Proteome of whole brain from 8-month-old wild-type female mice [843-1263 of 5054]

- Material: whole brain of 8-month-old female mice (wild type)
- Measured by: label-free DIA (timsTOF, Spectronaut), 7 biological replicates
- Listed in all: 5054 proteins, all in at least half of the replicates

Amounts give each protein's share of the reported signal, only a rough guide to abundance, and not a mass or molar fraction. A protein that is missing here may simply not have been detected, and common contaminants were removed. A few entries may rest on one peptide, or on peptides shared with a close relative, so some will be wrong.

| Gene name | Abundance (%) |
| --- | --- |
| Gsk3b | 0.018 |
| Septin9 | 0.018 |
| Hars1 | 0.018 |
| Gak | 0.018 |
| Ptpn11 | 0.018 |
| Flot2 | 0.018 |
| Hadh | 0.018 |
| Gad1 | 0.018 |
| Prpf8 | 0.018 |
| Arl3 | 0.018 |
| Grk2 | 0.018 |
| Atp6v1d | 0.018 |
| Sorbs2 | 0.018 |
| Cops4 | 0.018 |
| Ctnnd2 | 0.018 |
| Etfdh | 0.018 |
| Uso1 | 0.018 |
| Kif21a | 0.018 |
| 2900026A02Rik | 0.018 |
| Apoo | 0.018 |
| Slc12a2 | 0.018 |
| Ptk2b | 0.018 |
| Afg3l2 | 0.018 |
| Nap1l1 | 0.018 |
| S100b | 0.018 |
| Rab2a | 0.018 |
| Nf1 | 0.018 |
| Rap2a | 0.018 |
| Hsd17b10 | 0.018 |
| Rab6b | 0.018 |
| Git1 | 0.018 |
| Mpp3 | 0.018 |
| Gsta4 | 0.018 |
| Csnk2a1 | 0.018 |
| Rpl7a | 0.018 |
| Acyp1 | 0.018 |
| Rgs7 | 0.018 |
| Uqcrq | 0.018 |
| Dnm2 | 0.017 |
| Prkce | 0.017 |
| Htt | 0.017 |
| Arfgap1 | 0.017 |
| Rhob | 0.017 |
| Gprin1 | 0.017 |
| Itsn1 | 0.017 |
| Pip5k1c | 0.017 |
| Slc17a7 | 0.017 |
| Pea15 | 0.017 |
| Psmb2 | 0.017 |
| Gng12 | 0.017 |
| Prep | 0.017 |
| Bag6 | 0.017 |
| Nudc | 0.017 |
| Grin1 | 0.017 |
| Jakmip1 | 0.017 |
| Myh11 | 0.017 |
| Blvra | 0.017 |
| Erc2 | 0.017 |
| Ppp1r1b | 0.017 |
| Rpl10a | 0.017 |
| Rab3gap2 | 0.017 |
| RTRAF | 0.017 |
| Lancl2 | 0.017 |
| Rps8 | 0.017 |
| Adh5 | 0.017 |
| Aifm1 | 0.017 |
| Scn2a | 0.017 |
| Gnl1 | 0.017 |
| Cit | 0.017 |
| Aldh9a1 | 0.017 |
| Ahsa1 | 0.017 |
| Rab1b | 0.017 |
| Ncam2 | 0.017 |
| Eftud2 | 0.017 |
| Ndufab1 | 0.017 |
| Srgap3 | 0.017 |
| Rps19 | 0.017 |
| Psmd13 | 0.017 |
| Pacs1 | 0.017 |
| Ndufb6 | 0.017 |
| Pck2 | 0.017 |
| Maob | 0.017 |
| Gars1 | 0.017 |
| Abhd12 | 0.016 |
| Adss2 | 0.016 |
| Anxa7 | 0.016 |
| Snx1 | 0.016 |
| Fkbp2 | 0.016 |
| Huwe1 | 0.016 |
| Fyn | 0.016 |
| Plcb4 | 0.016 |
| Cacna2d2 | 0.016 |
| Nt5dc3 | 0.016 |
| Slc6a1 | 0.016 |
| Ppfia4 | 0.016 |
| Cdh2 | 0.016 |
| Psmc1 | 0.016 |
| Fahd2a | 0.016 |
| Wasf1 | 0.016 |
| Pgls | 0.016 |
| Mtor | 0.016 |
| Snrnp200 | 0.016 |
| Shank2 | 0.016 |
| Hmgb1 | 0.016 |
| Nckipsd | 0.016 |
| Cops2 | 0.016 |
| Bphl | 0.016 |
| Rpl3 | 0.016 |
| Rhot2 | 0.016 |
| Hdlbp | 0.016 |
| Tanc2 | 0.016 |
| Slc32a1 | 0.016 |
| Septin2 | 0.016 |
| Myo6 | 0.016 |
| Acsf2 | 0.016 |
| Acat2 | 0.016 |
| Grb2 | 0.016 |
| Gdap1l1 | 0.016 |
| Ddx17 | 0.016 |
| Acsl1 | 0.016 |
| Gcn1 | 0.016 |
| Coro1b | 0.015 |
| Crk | 0.015 |
| Ppm1e | 0.015 |
| Hibadh | 0.015 |
| Trim3 | 0.015 |
| Gsn | 0.015 |
| Erp29 | 0.015 |
| Ptprs | 0.015 |
| Usp14 | 0.015 |
| Kiaa0513 | 0.015 |
| Strap | 0.015 |
| Ass1 | 0.015 |
| Ahcyl1 | 0.015 |
| Psmc6 | 0.015 |
| Mpst | 0.015 |
| Lrrc7 | 0.015 |
| Psma5 | 0.015 |
| Coro2b | 0.015 |
| Echs1 | 0.015 |
| Ndufa5 | 0.015 |
| Rps6 | 0.015 |
| Appl1 | 0.015 |
| Trap1 | 0.015 |
| Arpc3 | 0.015 |
| Nrxn1 | 0.015 |
| Gng3 | 0.015 |
| Fbxo2 | 0.015 |
| Pdia6 | 0.015 |
| Gdap1 | 0.015 |
| Stx12 | 0.015 |
| Rps12 | 0.015 |
| Cdk5 | 0.015 |
| Gnb5 | 0.015 |
| Kif5b | 0.015 |
| Ngef | 0.015 |
| Mtcl3 | 0.015 |
| Rplp1 | 0.015 |
| Psmd5 | 0.015 |
| Rpl12 | 0.015 |
| Ppfia2 | 0.015 |
| Stxbp5 | 0.015 |
| Ube2l3 | 0.015 |
| Rpl13 | 0.015 |
| Ftl1 | 0.014 |
| Usp7 | 0.014 |
| H2ac21 | 0.014 |
| Hibch | 0.014 |
| Acot13 | 0.014 |
| Cend1 | 0.014 |
| Clip1 | 0.014 |
| Ap1m1 | 0.014 |
| Gucy1b1 | 0.014 |
| Psma1 | 0.014 |
| Wdr37 | 0.014 |
| Cfl2 | 0.014 |
| Itpka | 0.014 |
| Psd3 | 0.014 |
| Acan | 0.014 |
| Ptpra | 0.014 |
| Rapgef2 | 0.014 |
| Rap1gap | 0.014 |
| Upf2 | 0.014 |
| Iars1 | 0.014 |
| Ppp2r5e | 0.014 |
| Myef2 | 0.014 |
| Nono | 0.014 |
| Gsto1 | 0.014 |
| Ampd2 | 0.014 |
| Eif3c | 0.014 |
| Xpnpep1 | 0.014 |
| Ttc7b | 0.014 |
| Bcas1 | 0.014 |
| Prkar1a | 0.014 |
| Lgalsl | 0.014 |
| Hdgf | 0.014 |
| Gps1 | 0.014 |
| Hip1r | 0.014 |
| Anks1b | 0.014 |
| Ndufa7 | 0.014 |
| Pcdh1 | 0.014 |
| Rhog | 0.014 |
| Ppp1r9b | 0.014 |
| Myl12b | 0.014 |
| Dbnl | 0.014 |
| Naxd | 0.014 |
| Ppp5c | 0.014 |
| Hapln2 | 0.014 |
| Rpl27a | 0.014 |
| Tesc | 0.014 |
| Rnpep | 0.014 |
| Ndufb11 | 0.014 |
| Slc8a1 | 0.014 |
| H1-0 | 0.014 |
| Ncs1 | 0.014 |
| Ap1g1 | 0.014 |
| Psip1 | 0.014 |
| Uqcr10 | 0.014 |
| Esd | 0.014 |
| Selenbp1 | 0.014 |
| Ksr2 | 0.014 |
| Dnaja1 | 0.014 |
| Gk | 0.014 |
| Pafah1b3 | 0.014 |
| Upf1 | 0.014 |
| Pip4k2a | 0.013 |
| Timm44 | 0.013 |
| Erc1 | 0.013 |
| Agk | 0.013 |
| Elavl1 | 0.013 |
| Farp1 | 0.013 |
| Dync1i1 | 0.013 |
| Ppt1 | 0.013 |
| Ube2m | 0.013 |
| Tpt1 | 0.013 |
| Ak4 | 0.013 |
| Elavl2 | 0.013 |
| Ilf3 | 0.013 |
| Trio | 0.013 |
| Rab3gap1 | 0.013 |
| Vapb | 0.013 |
| Nos1 | 0.013 |
| Ppp2r5d | 0.013 |
| Agap2 | 0.013 |
| Ppa2 | 0.013 |
| Tjp1 | 0.013 |
| Acaa1a | 0.013 |
| Smap1 | 0.013 |
| Lin7c | 0.013 |
| Isyna1 | 0.013 |
| Sar1a | 0.013 |
| Ubxn6 | 0.013 |
| Sf3b1 | 0.013 |
| Crocc | 0.013 |
| Grm2 | 0.013 |
| Epm2aip1 | 0.013 |
| Grm3 | 0.013 |
| Rps2 | 0.013 |
| Mmut | 0.013 |
| Hexb | 0.013 |
| Prkar1b | 0.013 |
| Rpl31 | 0.013 |
| Snx27 | 0.013 |
| Serpina1b | 0.013 |
| Paics | 0.013 |
| Nptx1 | 0.013 |
| Prph | 0.013 |
| Wdr47 | 0.013 |
| Tnik | 0.013 |
| Rtcb | 0.013 |
| Rab18 | 0.013 |
| Padi2 | 0.013 |
| Por | 0.013 |
| Wbp2 | 0.013 |
| Dtna | 0.013 |
| Hagh | 0.013 |
| Psmd6 | 0.013 |
| Slc6a17 | 0.013 |
| Srm | 0.013 |
| Strn | 0.013 |
| Ndufs5 | 0.013 |
| Vav3 | 0.013 |
| Rpl18 | 0.013 |
| Ndufb3 | 0.013 |
| A1bg | 0.013 |
| Hepacam | 0.013 |
| Nme2 | 0.013 |
| Abi1 | 0.013 |
| Tmem65 | 0.013 |
| Cbr3 | 0.013 |
| Sfxn1 | 0.013 |
| Acot9 | 0.013 |
| Ide | 0.013 |
| Gripap1 | 0.013 |
| Psma6 | 0.013 |
| Xpo1 | 0.013 |
| Ppm1a | 0.013 |
| Homer3 | 0.013 |
| Syt7 | 0.013 |
| Prepl | 0.012 |
| Pde10a | 0.012 |
| Atxn10 | 0.012 |
| Cdc42bpb | 0.012 |
| Ipo7 | 0.012 |
| Diras2 | 0.012 |
| Lrrc47 | 0.012 |
| Ccdc124 | 0.012 |
| Arpc5 | 0.012 |
| Dip2b | 0.012 |
| Cyb5r3 | 0.012 |
| Rims1 | 0.012 |
| Actr3b | 0.012 |
| Prps1 | 0.012 |
| Rps14 | 0.012 |
| Rars1 | 0.012 |
| Mat2b | 0.012 |
| Pdk2 | 0.012 |
| Acaca | 0.012 |
| Alad | 0.012 |
| Nampt | 0.012 |
| Psmb1 | 0.012 |
| Prp4k | 0.012 |
| Ccdc6 | 0.012 |
| Ak5 | 0.012 |
| Fkbp4 | 0.012 |
| Mgst3 | 0.012 |
| Lgi3 | 0.012 |
| Sorbs1 | 0.012 |
| Grin2b | 0.012 |
| Rps15a | 0.012 |
| Pspc1 | 0.012 |
| Mtpn | 0.012 |
| Hsd17b4 | 0.012 |
| Hnrnph1 | 0.012 |
| Inpp1 | 0.012 |
| Atp5f1e | 0.012 |
| Sacm1l | 0.012 |
| Vwa8 | 0.012 |
| Pacsin2 | 0.012 |
| Rps13 | 0.012 |
| H1-5 | 0.012 |
| Llgl1 | 0.012 |
| Adss1 | 0.012 |
| Rps5 | 0.012 |
| Coro7 | 0.012 |
| Srsf4 | 0.012 |
| Psmd9 | 0.012 |
| Tpr | 0.012 |
| Rogdi | 0.012 |
| Asah1 | 0.012 |
| Dhrs1 | 0.012 |
| Ptbp2 | 0.012 |
| Gria1 | 0.012 |
| Hspa1a | 0.012 |
| Rps16 | 0.012 |
| Decr1 | 0.012 |
| Anln | 0.012 |
| Lrrc8c | 0.012 |
| Kctd16 | 0.012 |
| Pde1a | 0.012 |
| Sec31a | 0.012 |
| Sri | 0.012 |
| Sf3b3 | 0.012 |
| Rpl14 | 0.012 |
| Arhgef7 | 0.012 |
| Ctnnd1 | 0.012 |
| Stam | 0.012 |
| Ttyh1 | 0.012 |
| Snx3 | 0.012 |
| Nptxr | 0.012 |
| Ccar2 | 0.012 |
| Ppm1h | 0.012 |
| Tmx2 | 0.012 |
| Ddx6 | 0.012 |
| Lrrc57 | 0.012 |
| Cars1 | 0.012 |
| Unc13a | 0.011 |
| Kbtbd11 | 0.011 |
| Uchl3 | 0.011 |
| Adk | 0.011 |
| Hmox2 | 0.011 |
| Copb1 | 0.011 |
| Gria4 | 0.011 |
| Carmil1 | 0.011 |
| Nid1 | 0.011 |
| Srgap2 | 0.011 |
| Acot1 | 0.011 |
| Btbd17 | 0.011 |
| Cab39l | 0.011 |
| Rpl15 | 0.011 |
| Nlgn2 | 0.011 |
| Col4a2 | 0.011 |
| Prkcsh | 0.011 |
| Asap1 | 0.011 |
| Nmt1 | 0.011 |
| Capns1 | 0.011 |
| Fubp1 | 0.011 |
| Mfn2 | 0.011 |
| Abhd16a | 0.011 |
| Mapre1 | 0.011 |
| Cep170 | 0.011 |
| Ppp1r9a | 0.011 |
| Tom1 | 0.011 |
| Epn1 | 0.011 |
| Hnrnpa0 | 0.011 |
| Klc2 | 0.011 |
| Sugt1 | 0.011 |
| Lrrc59 | 0.011 |
| Map2k2 | 0.011 |
| Ilf2 | 0.011 |
| Cep170b | 0.011 |
| Chchd3 | 0.011 |
| Mtarc2 | 0.011 |
| Nrxn3 | 0.011 |
| Srsf7 | 0.011 |
| Cdc42bpa | 0.011 |
| Ddost | 0.011 |
| Cmpk2 | 0.011 |
| Guk1 | 0.011 |
| Camkk2 | 0.011 |
| Mcu | 0.011 |